Title: Staphylococcus aureus pdxT (Pyridoxal 5'-phosphate synthase subunit PdxT)

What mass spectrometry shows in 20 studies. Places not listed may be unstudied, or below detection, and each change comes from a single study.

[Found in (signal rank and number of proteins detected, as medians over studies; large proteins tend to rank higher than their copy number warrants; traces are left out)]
- cultured cells: #350 of 1300 (20 studies, middle half 240 to 500)

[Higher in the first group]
- ciprofloxacin-resistant vs ciprofloxacin-sensitive strain, both in TSB medium, in ciprofloxacin-resistant Staphylococcus aureus (strain NCTC 8325 background) vs ciprofloxacin-sensitive Staphylococcus aureus (strain NCTC 8325 background): 1.9× (n=3)

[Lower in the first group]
- A549 cell infection environment vs TSB medium, in ciprofloxacin-resistant Staphylococcus aureus (strain NCTC 8325 background): 2.4× (n=3)
- A549 cell infection environment vs TSB medium, in ciprofloxacin-sensitive Staphylococcus aureus (strain NCTC 8325 background): 1.5× (n=3)
- 3.13 µM I16 vs DMSO, stationary phase, in Staphylococcus aureus NCTC 8325 cultures in stationary growth phase: 1.6× (n=3)
- 16 h vs 3 h of growth, in secreted proteins from Staphylococcus aureus USA300 LAC cultures grown in TSB: 1.9× (n=4)
- cefazolin (16 µg/mL) vs untreated, in Staphylococcus aureus USA300 JE2 cultures in BHI broth: 4.5× (n=3)
- growth on bovine serum vs growth on BHI, in Staphylococcus aureus JE2 (MRSA) cultures grown on agar: 1.7× (n=5)
- growth in milk vs growth on BHI, in Staphylococcus aureus JE2 (MRSA) cultures grown on agar: 1.9× (n=5)